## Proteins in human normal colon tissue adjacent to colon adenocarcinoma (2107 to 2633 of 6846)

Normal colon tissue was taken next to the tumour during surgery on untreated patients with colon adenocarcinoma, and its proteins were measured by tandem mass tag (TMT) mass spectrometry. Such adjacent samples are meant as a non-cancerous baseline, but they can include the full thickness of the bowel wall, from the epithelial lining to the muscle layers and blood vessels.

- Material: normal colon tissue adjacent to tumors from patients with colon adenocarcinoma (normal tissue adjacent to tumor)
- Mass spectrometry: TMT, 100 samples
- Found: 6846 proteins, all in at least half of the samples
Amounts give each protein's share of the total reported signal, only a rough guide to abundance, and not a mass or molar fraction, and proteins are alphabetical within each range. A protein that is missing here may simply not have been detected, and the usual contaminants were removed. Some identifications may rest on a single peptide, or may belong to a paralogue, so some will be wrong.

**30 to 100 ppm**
- AARS2 – Alanine--tRNA ligase, mitochondrial
- ABCF1 – ATP-binding cassette sub-family F member 1
- ABHD12 – Lysophosphatidylserine lipase ABHD12
- ABR – Active breakpoint cluster region-related protein
- ABRAXAS2 – BRISC complex subunit Abraxas 2
- ACBD3 – Golgi resident protein GCP60
- ACSF3 – Malonate--CoA ligase ACSF3, mitochondrial
- ACSL1 – Long-chain-fatty-acid--CoA ligase 1
- ACTL6A – Actin-like protein 6A
- ACTR10 – Actin-related protein 10
- ADAM10 – Disintegrin and metalloproteinase domain-containing protein 10
- ADGRE5 – Adhesion G protein-coupled receptor E5
- ADK – Adenosine kinase
- AGFG1 – Arf-GAP domain and FG repeat-containing protein 1
- AGMAT – Guanidino acid hydrolase, mitochondrial
- AGPAT5 – 1-acyl-sn-glycerol-3-phosphate acyltransferase epsilon
- AGPS – Alkyldihydroxyacetonephosphate synthase, peroxisomal
- AIF1 – Allograft inflammatory factor 1
- AKT1 – RAC-alpha serine/threonine-protein kinase
- ALCAM – CD166 antigen
- AMPD2 – AMP deaminase 2
- ANGPT2 – Angiopoietin-2
- ANK2 – Ankyrin-2
- ANKFY1 – Rabankyrin-5
- ANP32E – Acidic leucine-rich nuclear phosphoprotein 32 family member E
- ANTXR1 – Anthrax toxin receptor 1
- ANXA13 – Annexin A13
- AP1M1 – AP-1 complex subunit mu-1
- AP1M2 – AP-1 complex subunit mu-2
- AP3S1 – AP-3 complex subunit sigma-1
- APIP – Methylthioribulose-1-phosphate dehydratase
- APOL2 – Apolipoprotein L2
- APOM – Apolipoprotein M
- APOOL – MICOS complex subunit MIC27
- ARFGAP3 – ADP-ribosylation factor GTPase-activating protein 3
- ARGLU1 – Arginine and glutamate-rich protein 1
- ARHGAP17 – Rho GTPase-activating protein 17
- ARHGEF1 – Rho guanine nucleotide exchange factor 1
- ARHGEF10L – Rho guanine nucleotide exchange factor 10-like protein
- ARL1 – ADP-ribosylation factor-like protein 1
- ARL3 – ADP-ribosylation factor-like protein 3
- ARMC10 – Armadillo repeat-containing protein 10
- ARMT1 – Damage-control phosphatase ARMT1
- ASMTL – Probable bifunctional dTTP/UTP pyrophosphatase/methyltransferase protein
- ASTN2 – Astrotactin-2
- ATG3 – Ubiquitin-like-conjugating enzyme ATG3
- ATL1 – Atlastin-1
- ATP2B1 – Plasma membrane calcium-transporting ATPase 1
- ATP6V0A1 – V-type proton ATPase 116 kDa subunit a 1
- ATP6V0D1 – V-type proton ATPase subunit d 1
- ATP6V1C1 – V-type proton ATPase subunit C 1
- ATP6V1H – V-type proton ATPase subunit H
- BAG6 – Large proline-rich protein BAG6
- BAIAP2L1 – BAR/IMD domain-containing adapter protein 2-like 1
- BCL2L15 – Bcl-2-like protein 15
- BLMH – Bleomycin hydrolase
- BOP1 – Ribosome biogenesis protein BOP1
- BPHL – Serine hydrolase BPHL
- BROX – BRO1 domain-containing protein BROX
- C8B – Complement component C8 beta chain
- C8G – Complement component C8 gamma chain
- CA4 – Carbonic anhydrase 4
- CAPN5 – Calpain-5
- CARS1 – Cysteine--tRNA ligase, cytoplasmic
- CASP3 – Caspase-3
- CASP6 – Caspase-6
- CBX1 – Chromobox protein homolog 1
- CC2D1A – Coiled-coil and C2 domain-containing protein 1A
- CCAR1 – Cell division cycle and apoptosis regulator protein 1
- CCDC124 – Coiled-coil domain-containing protein 124
- CCDC22 – Coiled-coil domain-containing protein 22
- CCDC50 – Coiled-coil domain-containing protein 50
- CD34 – Hematopoietic progenitor cell antigen CD34
- CD36 – Platelet glycoprotein 4
- CDC42EP5 – Cdc42 effector protein 5
- CDH13 – Cadherin-13
- CDS2 – Phosphatidate cytidylyltransferase 2
- CEACAM1 – Cell adhesion molecule CEACAM1
- CFD – Complement factor D
- CHDH – Choline dehydrogenase, mitochondrial
- CHERP – Calcium homeostasis endoplasmic reticulum protein
- CHP1 – Calcineurin B homologous protein 1
- CIAPIN1 – Anamorsin
- CISD3 – CDGSH iron-sulfur domain-containing protein 3, mitochondrial
- CLEC16A – Protein CLEC16A
- CLIP1 – CAP-Gly domain-containing linker protein 1
- CLUH – Clustered mitochondria protein homolog
- COL4A3 – Collagen alpha-3(IV) chain
- COPS8 – COP9 signalosome complex subunit 8
- COQ5 – 2-methoxy-6-polyprenyl-1,4-benzoquinol methylase, mitochondrial
- CPB2 – Carboxypeptidase B2
- CPD – Carboxypeptidase D
- CPPED1 – Serine/threonine-protein phosphatase CPPED1
- CPSF6 – Cleavage and polyadenylation specificity factor subunit 6
- CPSF7 – Cleavage and polyadenylation specificity factor subunit 7
- CRKL – Crk-like protein
- CRMP1 – Dihydropyrimidinase-related protein 1
- CSNK1A1 – Casein kinase I isoform alpha
- CSNK2A2 – Casein kinase II subunit alpha'
- CSNK2B – Casein kinase II subunit beta
- CTBP2 – C-terminal-binding protein 2
- CTPS1 – CTP synthase 1
- CUL3 – Cullin-3
- CUL5 – Cullin-5
- CYGB – Cytoglobin
- DAB2 – Disabled homolog 2
- DBR1 – Lariat debranching enzyme
- DCTN5 – Dynactin subunit 5
- DCUN1D1 – DCN1-like protein 1
- DDRGK1 – DDRGK domain-containing protein 1
- DDX18 – ATP-dependent RNA helicase DDX18
- DDX39A – ATP-dependent RNA helicase DDX39A
- DDX42 – ATP-dependent RNA helicase DDX42
- DDX46 – Probable ATP-dependent RNA helicase DDX46
- DEFA5 – Defensin alpha 5
- DERA – Deoxyribose-phosphate aldolase
- DERL1 – Derlin-1
- DFFA – DNA fragmentation factor subunit alpha
- DHX16 – Pre-mRNA-splicing factor ATP-dependent RNA helicase DHX16
- DIAPH2 – Protein diaphanous homolog 2
- DLGAP4 – Disks large-associated protein 4
- DMBT1 – Scavenger receptor cysteine-rich domain-containing protein DMBT1
- DNAJB11 – DnaJ homolog subfamily B member 11
- DNAJB4 – DnaJ homolog subfamily B member 4
- DNAJC13 – DnaJ homolog subfamily C member 13
- DNAJC7 – DnaJ homolog subfamily C member 7
- DNAJC9 – DnaJ homolog subfamily C member 9
- DOCK9 – Dedicator of cytokinesis protein 9
- DOLPP1 – Dolichyldiphosphatase 1
- DPEP1 – Dipeptidase 1
- DPP7 – Dipeptidyl peptidase 2
- DTX3L – E3 ubiquitin-protein ligase DTX3L
- DYNLT1 – Dynein light chain Tctex-type 1
- DYSF – Dysferlin
- DZANK1 – Double zinc ribbon and ankyrin repeat-containing protein 1
- EARS2 – Nondiscriminating glutamyl-tRNA synthetase EARS2, mitochondrial
- EFEMP2 – EGF-containing fibulin-like extracellular matrix protein 2
- EIF1 – Eukaryotic translation initiation factor 1
- EIF2A – Eukaryotic translation initiation factor 2A
- EIF2B3 – Translation initiation factor eIF2B subunit gamma
- EMC1 – ER membrane protein complex subunit 1
- EMC7 – Endoplasmic reticulum membrane protein complex subunit 7
- EMILIN2 – EMILIN-2
- ENDOD1 – Endonuclease domain-containing 1 protein
- ENSG00000078808
- ENSG00000153789
- ENSG00000270467
- EPS8L2 – Epidermal growth factor receptor kinase substrate 8-like protein 2
- EPS8L3 – Epidermal growth factor receptor kinase substrate 8-like protein 3
- ERC1 – ELKS/Rab6-interacting/CAST family member 1
- EVL – Ena/VASP-like protein
- EXOC6B – Exocyst complex component 6B
- FADD – FAS-associated death domain protein
- FAF2 – FAS-associated factor 2
- FAH – Fumarylacetoacetase
- FARP1 – FERM, ARHGEF and pleckstrin domain-containing protein 1
- FBLIM1 – Filamin-binding LIM protein 1
- FBXO30 – F-box only protein 30
- FDXR – NADPH:adrenodoxin oxidoreductase, mitochondrial
- FERMT1 – Fermitin family homolog 1
- FHL3 – Four and a half LIM domains protein 3
- FILIP1L – Filamin A-interacting protein 1-like
- FKBP10 – Peptidyl-prolyl cis-trans isomerase FKBP10
- FKBP15 – FK506-binding protein 15
- FKBP5 – Peptidyl-prolyl cis-trans isomerase FKBP5
- FKBP8 – Peptidyl-prolyl cis-trans isomerase FKBP8
- FKBP9 – Peptidyl-prolyl cis-trans isomerase FKBP9
- FNBP1 – Formin-binding protein 1
- GAA – Lysosomal alpha-glucosidase
- GAK – Cyclin-G-associated kinase
- GALNT2 – Polypeptide N-acetylgalactosaminyltransferase 2
- GAP43 – Neuromodulin
- GAPVD1 – GTPase-activating protein and VPS9 domain-containing protein 1
- GATAD2A – Transcriptional repressor p66-alpha
- GBE1 – 1,4-alpha-glucan-branching enzyme
- GCDH – Glutaryl-CoA dehydrogenase, mitochondrial
- GEMIN5 – Gem-associated protein 5
- GFM1 – Elongation factor G, mitochondrial
- GGT5 – Glutathione hydrolase 5 proenzyme
- GIPC1 – PDZ domain-containing protein GIPC1
- GLB1 – Beta-galactosidase
- GLTP – Glycolipid transfer protein
- GLUL – Glutamine synthetase
- GMFG – Glia maturation factor gamma
- GNA13 – Guanine nucleotide-binding protein subunit alpha-13
- GNG2 – Guanine nucleotide-binding protein G(I)/G(S)/G(O) subunit gamma-2
- GNPDA1 – Glucosamine-6-phosphate deaminase 1
- GNPNAT1 – Glucosamine 6-phosphate N-acetyltransferase
- GOLGA2 – Golgin subfamily A member 2
- GOLGA3 – Golgin subfamily A member 3
- GPS1 – COP9 signalosome complex subunit 1
- GSDMB – Gasdermin-B
- GSDMD – Gasdermin-D
- GTF2I – General transcription factor II-I
- H6PD – GDH/6PGL endoplasmic bifunctional protein
- HAAO – 3-hydroxyanthranilate 3,4-dioxygenase
- HCCS – Holocytochrome c-type synthase
- HDGFL2 – Hepatoma-derived growth factor-related protein 2
- HDHD2 – Haloacid dehalogenase-like hydrolase domain-containing protein 2
- HINT2 – Adenosine 5'-monophosphoramidase HINT2
- HLA-DPA1 – HLA class II histocompatibility antigen, DP alpha 1 chain
- HNRNPLL – Heterogeneous nuclear ribonucleoprotein L-like
- HOOK3 – Protein Hook homolog 3
- HPR – Haptoglobin-related protein
- HS1BP3 – HCLS1-binding protein 3
- HSD17B2 – 17-beta-hydroxysteroid dehydrogenase type 2
- HSD17B8 – (3R)-3-hydroxyacyl-CoA dehydrogenase
- HTATSF1 – 17S U2 SnRNP complex component HTATSF1
- IAH1 – Isoamyl acetate-hydrolyzing esterase 1 homolog
- IBA57 – Iron-sulfur cluster assembly factor IBA57, mitochondrial
- IFI35 – Interferon-induced 35 kDa protein
- IGBP1 – Immunoglobulin-binding protein 1
- IGFBP2 – Insulin-like growth factor-binding protein 2
- IGFBP7 – Insulin-like growth factor-binding protein 7
- IGLV1-51 – Immunoglobulin lambda variable 1-51
- IGLV4-69 – Immunoglobulin lambda variable 4-69
- IMPA1 – Inositol monophosphatase 1
- IMUP – Immortalization up-regulated protein
- INA – Alpha-internexin
- IPO9 – Importin-9
- IRAG1 – Inositol 1,4,5-triphosphate receptor associated 1
- IREB2 – Iron-responsive element-binding protein 2
- IRF2BP2 – Interferon regulatory factor 2-binding protein 2
- ITGA2 – Integrin alpha-2
- ITGAM – Integrin alpha-M
- ITIH3 – Inter-alpha-trypsin inhibitor heavy chain H3
- ITPA – Inosine triphosphate pyrophosphatase
- ITSN2 – Intersectin-2
- JPT1 – Jupiter microtubule associated homolog 1
- JPT2 – Jupiter microtubule associated homolog 2
- KCMF1 – E3 ubiquitin-protein ligase KCMF1
- KIF13B – Kinesin-like protein KIF13B
- KIF15 – Kinesin-like protein KIF15
- KLC4 – Kinesin light chain 4
- KPNA3 – Importin subunit alpha-4
- KRAS – GTPase KRas
- LACTB – Serine beta-lactamase-like protein LACTB, mitochondrial
- LAMTOR1 – Ragulator complex protein LAMTOR1
- LAMTOR3 – Ragulator complex protein LAMTOR3
- LARP1 – La-related protein 1
- LBP – Lipopolysaccharide-binding protein
- LCLAT1 – Lysocardiolipin acyltransferase 1
- LGALS9 – Galectin-9
- LIN7C – Protein lin-7 homolog C
- LMCD1 – LIM and cysteine-rich domains protein 1
- LNPK – Endoplasmic reticulum junction formation protein lunapark
- LSM14A – Protein LSM14 homolog A
- LSM3 – U6 snRNA-associated Sm-like protein LSm3
- LYVE1 – Lymphatic vessel endothelial hyaluronic acid receptor 1
- MACROD1 – ADP-ribose glycohydrolase MACROD1
- MAGED2 – Melanoma-associated antigen D2
- MAN2A1 – Alpha-mannosidase 2
- MAP2K2 – Dual specificity mitogen-activated protein kinase kinase 2
- MAP3K20 – Mitogen-activated protein kinase kinase kinase 20
- MARK2 – Serine/threonine-protein kinase MARK2
- MBOAT7 – Membrane-bound acylglycerophosphatidylinositol O-acyltransferase MBOAT7
- MCCC1 – Methylcrotonoyl-CoA carboxylase subunit alpha, mitochondrial
- MCEE – Methylmalonyl-CoA epimerase, mitochondrial
- MCM2 – DNA replication licensing factor MCM2
- MCM3 – DNA replication licensing factor MCM3
- MCM6 – DNA replication licensing factor MCM6
- MECR – Enoyl-[acyl-carrier-protein] reductase, mitochondrial
- METAP1 – Methionine aminopeptidase 1
- MIA2 – Melanoma inhibitory activity protein 2
- MICAL1 – [F-actin]-monooxygenase MICAL1
- MIX23 – Protein MIX23
- MME – Neprilysin
- MMP1 – Interstitial collagenase
- MMP14 – Matrix metalloproteinase-14
- MMUT – Methylmalonyl-CoA mutase, mitochondrial
- MOXD1 – DBH-like monooxygenase protein 1
- MPDU1 – Mannose-P-dolichol utilization defect 1 protein
- MPI – Mannose-6-phosphate isomerase
- MRC1 – Macrophage mannose receptor 1
- MRC2 – C-type mannose receptor 2
- MRE11 – Double-strand break repair protein MRE11
- MRPL1 – Large ribosomal subunit protein uL1m
- MRPL15 – Large ribosomal subunit protein uL15m
- MRPL17 – Large ribosomal subunit protein bL17m
- MRPL19 – Large ribosomal subunit protein bL19m
- MRPL27 – Large ribosomal subunit protein bL27m
- MRPL37 – Large ribosomal subunit protein mL37
- MRPL39 – Large ribosomal subunit protein mL39
- MRPL4 – Large ribosomal subunit protein uL4m
- MRPL44 – Large ribosomal subunit protein mL44
- MRPL46 – Large ribosomal subunit protein mL46
- MRPS18A – Large ribosomal subunit protein mL66
- MRPS22 – Small ribosomal subunit protein mS22
- MRPS34 – Small ribosomal subunit protein mS34
- MRPS9 – Small ribosomal subunit protein uS9m
- MSRB3 – Methionine-R-sulfoxide reductase B3
- MTARC2 – Mitochondrial amidoxime reducing component 2
- MTCH1 – Mitochondrial carrier homolog 1
- MTREX – Exosome RNA helicase MTR4
- MTX1 – Metaxin-1
- MTX2 – Metaxin-2
- MUC5B – Mucin-5B
- MYBBP1A – Myb-binding protein 1A
- MYO1A – Unconventional myosin-Ia
- NAA50 – N-alpha-acetyltransferase 50
- NAPG – Gamma-soluble NSF attachment protein
- NAT10 – RNA cytidine acetyltransferase
- NCBP2AS2 – Protein NCBP2AS2
- NCEH1 – Neutral cholesterol ester hydrolase 1
- NCF1 – Neutrophil cytosol factor 1
- NCOA5 – Nuclear receptor coactivator 5
- NDUFA13 – NADH dehydrogenase [ubiquinone] 1 alpha subcomplex subunit 13
- NDUFAF2 – NADH dehydrogenase [ubiquinone] 1 alpha subcomplex assembly factor 2
- NDUFB2 – NADH dehydrogenase [ubiquinone] 1 beta subcomplex subunit 2, mitochondrial
- NECAP2 – Adaptin ear-binding coat-associated protein 2
- NELFCD – Negative elongation factor C/D
- NFKB1 – Nuclear factor NF-kappa-B p105 subunit
- NFKB2 – Nuclear factor NF-kappa-B p100 subunit
- NHP2 – H/ACA ribonucleoprotein complex subunit 2
- NNMT – Nicotinamide N-methyltransferase
- NOA1 – Nitric oxide-associated protein 1
- NRP1 – Neuropilin-1
- NSDHL – Sterol-4-alpha-carboxylate 3-dehydrogenase, decarboxylating
- NSUN2 – RNA cytosine C(5)-methyltransferase NSUN2
- NT5C3A – Cytosolic 5'-nucleotidase 3A
- NUDT5 – ADP-sugar pyrophosphatase
- NUP107 – Nuclear pore complex protein Nup107
- NUP205 – Nuclear pore complex protein Nup205
- NUP210 – Nuclear pore membrane glycoprotein 210
- NUP62 – Nuclear pore glycoprotein p62
- OPLAH – 5-oxoprolinase
- OPTN – Optineurin
- OSBP – Oxysterol-binding protein 1
- OXA1L – Mitochondrial inner membrane protein OXA1L
- PABPC4 – Polyadenylate-binding protein 4
- PACSIN3 – Protein kinase C and casein kinase substrate in neurons protein 3
- PAIP1 – Polyadenylate-binding protein-interacting protein 1
- PAK1 – Serine/threonine-protein kinase PAK 1
- PALM – Paralemmin-1
- PALM2AKAP2 – PALM2-AKAP2 fusion protein
- PARP9 – Protein mono-ADP-ribosyltransferase PARP9
- PAWR – PRKC apoptosis WT1 regulator protein
- PBDC1 – Protein PBDC1
- PBLD – Phenazine biosynthesis-like domain-containing protein
- PBXIP1 – Pre-B-cell leukemia transcription factor-interacting protein 1
- PDCD10 – Programmed cell death protein 10
- PDS5B – Sister chromatid cohesion protein PDS5 homolog B
- PEX11B – Peroxisomal membrane protein 11B
- PFKFB2 – 6-phosphofructo-2-kinase/fructose-2,6-bisphosphatase 2
- PGLYRP2 – N-acetylmuramoyl-L-alanine amidase
- PGM3 – Phosphoacetylglucosamine mutase
- PHF6 – PHD finger protein 6
- PIP4K2A – Phosphatidylinositol 5-phosphate 4-kinase type-2 alpha
- PIP4K2C – Phosphatidylinositol 5-phosphate 4-kinase type-2 gamma
- PITHD1 – PITH domain-containing protein 1
- PKN2 – Serine/threonine-protein kinase N2
- PLCD1 – 1-phosphatidylinositol 4,5-bisphosphate phosphodiesterase delta-1
- PLD3 – 5'-3' exonuclease PLD3
- PLEKHA6 – Pleckstrin homology domain-containing family A member 6
- PLGRKT – Plasminogen receptor (KT)
- PLOD3 – Multifunctional procollagen lysine hydroxylase and glycosyltransferase LH3
- PLRG1 – Pleiotropic regulator 1
- PLVAP – Plasmalemma vesicle-associated protein
- PLXNB2 – Plexin-B2
- PMM2 – Phosphomannomutase 2
- PMPCB – Mitochondrial-processing peptidase subunit beta
- POFUT1 – GDP-fucose protein O-fucosyltransferase 1
- POGLUT3 – Protein O-glucosyltransferase 3
- PON1 – Serum paraoxonase/arylesterase 1
- PON2 – Serum paraoxonase/arylesterase 2
- PPBP – Platelet basic protein
- PPCS – Phosphopantothenate--cysteine ligase
- PPIC – Peptidyl-prolyl cis-trans isomerase C
- PPIH – Peptidyl-prolyl cis-trans isomerase H
- PPM1A – Protein phosphatase 1A
- PPME1 – Protein phosphatase methylesterase 1
- PPP1R18 – Phostensin
- PPP1R1B – Protein phosphatase 1 regulatory subunit 1B
- PPP2R2A – Serine/threonine-protein phosphatase 2A 55 kDa regulatory subunit B alpha isoform
- PPP6C – Serine/threonine-protein phosphatase 6 catalytic subunit
- PPT1 – Palmitoyl-protein thioesterase 1
- PRKAA1 – 5'-AMP-activated protein kinase catalytic subunit alpha-1
- PRKACB – cAMP-dependent protein kinase catalytic subunit beta
- PRKAR2B – cAMP-dependent protein kinase type II-beta regulatory subunit
- PRKCB – Protein kinase C beta type
- PRKG1 – cGMP-dependent protein kinase 1
- PRKRA – Interferon-inducible double-stranded RNA-dependent protein kinase activator A
- PRPF40A – Pre-mRNA-processing factor 40 homolog A
- PRPSAP1 – Phosphoribosyl pyrophosphate synthase-associated protein 1
- PRRC2C – Protein PRRC2C
- PRXL2B – Prostamide/prostaglandin F synthase
- PTCD3 – Small ribosomal subunit protein mS39
- PTPN23 – Tyrosine-protein phosphatase non-receptor type 23
- PTRH2 – Peptidyl-tRNA hydrolase 2, mitochondrial
- PXDN – Peroxidasin homolog
- PYCR1 – Pyrroline-5-carboxylate reductase 1, mitochondrial
- PYM1 – Partner of Y14 and mago
- QPRT – Nicotinate-nucleotide pyrophosphorylase [carboxylating]
- RAB3GAP1 – Rab3 GTPase-activating protein catalytic subunit
- RAB3GAP2 – Rab3 GTPase-activating protein non-catalytic subunit
- RABGAP1 – Rab GTPase-activating protein 1
- RANBP2 – E3 SUMO-protein ligase RanBP2
- RANGAP1 – Ran GTPase-activating protein 1
- RARRES2 – Retinoic acid receptor responder protein 2
- RBBP4 – Histone-binding protein RBBP4
- RBM12 – RNA-binding protein 12
- RBM25 – RNA-binding protein 25
- RBM42 – RNA-binding protein 42
- RBM47 – RNA-binding protein 47
- RBX1 – E3 ubiquitin-protein ligase RBX1
- RCC1 – Regulator of chromosome condensation
- RCC1L – RCC1-like G exchanging factor-like protein
- RDH11 – Retinol dehydrogenase 11
- REXO2 – Oligoribonuclease, mitochondrial
- RHOC – Rho-related GTP-binding protein RhoC
- RIDA – 2-iminobutanoate/2-iminopropanoate deaminase
- RNASE1 – Ribonuclease pancreatic
- RNASET2 – Ribonuclease T2
- RNF114 – E3 ubiquitin-protein ligase RNF114
- RNF213 – E3 ubiquitin-protein ligase RNF213
- RNF40 – E3 ubiquitin-protein ligase BRE1B
- ROCK1 – Rho-associated protein kinase 1
- RP2 – Protein XRP2
- RPA2 – Replication protein A 32 kDa subunit
- RPA3 – Replication protein A 14 kDa subunit
- RPE – Ribulose-phosphate 3-epimerase
- RPIA – Ribose-5-phosphate isomerase
- RRAS2 – Ras-related protein R-Ras2
- RRP12 – RRP12-like protein
- RTCA – RNA 3'-terminal phosphate cyclase
- RUFY1 – RUN and FYVE domain-containing protein 1
- RUSF1 – RUS family member 1
- SART1 – U4/U6.U5 tri-snRNP-associated protein 1
- SART3 – Spliceosome associated factor 3, U4/U6 recycling protein
- SCAMP1 – Secretory carrier-associated membrane protein 1
- SCAMP3 – Secretory carrier-associated membrane protein 3
- SCGN – Secretagogin
- SCO2 – Protein SCO2 homolog, mitochondrial
- SCPEP1 – Retinoid-inducible serine carboxypeptidase
- SCRIB – Protein scribble homolog
- SDF2 – Stromal cell-derived factor 2
- SDF2L1 – Stromal cell-derived factor 2-like protein 1
- SEC16A – Protein transport protein Sec16A
- SEC24B – Protein transport protein Sec24B
- SEC63 – Translocation protein SEC63 homolog
- SELENOH – Selenoprotein H
- SEPTIN10 – Septin-10
- SERPINA4 – Kallistatin
- SERPINA7 – Thyroxine-binding globulin
- SF3B4 – Splicing factor 3B subunit 4
- SF3B5 – Splicing factor 3B subunit 5
- SF3B6 – Splicing factor 3B subunit 6
- SH3BGRL2 – SH3 domain-binding glutamic acid-rich-like protein 2
- SHTN1 – Shootin-1
- SLC25A20 – Mitochondrial carnitine/acylcarnitine carrier protein
- SLC26A2 – Sulfate transporter
- SLC26A3 – Chloride anion exchanger
- SLC35A4 – Probable UDP-sugar transporter protein SLC35A4
- SLC44A1 – Choline transporter-like protein 1
- SMAP – Small acidic protein
- SMARCB1 – SWI/SNF-related matrix-associated actin-dependent regulator of chromatin subfamily B member 1
- SMARCE1 – SWI/SNF-related matrix-associated actin-dependent regulator of chromatin subfamily E member 1
- SMCHD1 – Structural maintenance of chromosomes flexible hinge domain-containing protein 1
- SMU1 – WD40 repeat-containing protein SMU1
- SNRPF – Small nuclear ribonucleoprotein F
- SNX18 – Sorting nexin-18
- SON – Protein SON
- SPATS2L – SPATS2-like protein
- SPINK4 – Serine protease inhibitor Kazal-type 4
- SPTLC1 – Serine palmitoyltransferase 1
- SRM – Spermidine synthase
- SRP54 – Signal recognition particle subunit SRP54
- SRPRA – Signal recognition particle receptor subunit alpha
- SRPX – Sushi repeat-containing protein SRPX
- SSH3 – Protein phosphatase Slingshot homolog 3
- STAB1 – Stabilin-1
- STARD10 – START domain-containing protein 10
- STIM1 – Stromal interaction molecule 1
- STK24 – Serine/threonine-protein kinase 24
- STK38L – Serine/threonine-protein kinase 38-like
- SUMF2 – Inactive C-alpha-formylglycine-generating enzyme 2
- SUN1 – SUN domain-containing protein 1
- SYNPO – Synaptopodin
- TAP1 – Antigen peptide transporter 1
- TARS2 – Threonine--tRNA ligase, mitochondrial
- TBC1D5 – TBC1 domain family member 5
- TCEA1 – Transcription elongation factor A protein 1
- TCERG1 – Transcription elongation regulator 1
- THBS2 – Thrombospondin-2
- THBS4 – Thrombospondin-4
- THEM6 – Protein THEM6
- TIMM10 – Mitochondrial import inner membrane translocase subunit Tim10
- TIMM8A – Mitochondrial import inner membrane translocase subunit Tim8 A
- TMA7 – Translation machinery-associated protein 7
- TMCO1 – Calcium load-activated calcium channel
- TMEM126A – Transmembrane protein 126A
- TMEM33 – Transmembrane protein 33
- TMOD1 – Tropomodulin-1
- TMT1B – Thiol S-methyltransferase TMT1B
- TMX3 – Protein disulfide-isomerase TMX3
- TNS3 – Tensin-3
- TOLLIP – Toll-interacting protein
- TOM1 – Target of Myb1 membrane trafficking protein
- TOP2B – DNA topoisomerase 2-beta
- TP53I3 – Quinone oxidoreductase PIG3
- TRAM1 – Translocating chain-associated membrane protein 1
- TRIM21 – E3 ubiquitin-protein ligase TRIM21
- TRIP10 – Cdc42-interacting protein 4
- TRIP6 – Thyroid receptor-interacting protein 6
- TRMT10C – tRNA methyltransferase 10 homolog C
- TRPM4 – Transient receptor potential cation channel subfamily M member 4
- TSFM – Elongation factor Ts, mitochondrial
- TSG101 – Tumor susceptibility gene 101 protein
- TTC1 – Tetratricopeptide repeat protein 1
- TXLNA – Alpha-taxilin
- UACA – Uveal autoantigen with coiled-coil domains and ankyrin repeats
- UBA5 – Ubiquitin-like modifier-activating enzyme 5
- UBE2G2 – Ubiquitin-conjugating enzyme E2 G2
- UBLCP1 – Ubiquitin-like domain-containing CTD phosphatase 1
- UBXN4 – UBX domain-containing protein 4
- UCHL5 – Ubiquitin carboxyl-terminal hydrolase isozyme L5
- USP10 – Ubiquitin carboxyl-terminal hydrolase 10
- USP39 – Ubiquitin carboxyl-terminal hydrolase 39
- VKORC1L1 – Vitamin K epoxide reductase complex subunit 1-like protein 1
- WDFY1 – WD repeat and FYVE domain-containing protein 1
- WDR11 – WD repeat-containing protein 11
- WDR26 – WD repeat-containing protein 26
- WDR82 – WD repeat-containing protein 82
- WIPF1 – WAS/WASL-interacting protein family member 1
- XRCC1 – DNA repair protein XRCC1
- ZC3H15 – Zinc finger CCCH domain-containing protein 15
- ZZEF1 – Zinc finger ZZ-type and EF-hand domain-containing protein 1